# CAR 23:3

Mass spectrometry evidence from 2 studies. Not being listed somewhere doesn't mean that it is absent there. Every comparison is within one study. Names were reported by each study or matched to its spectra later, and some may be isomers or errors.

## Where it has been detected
- blood (Homo sapiens) — 1 study
- liver (Mus musculus) — 1 study
- brain (Mus musculus) — 1 study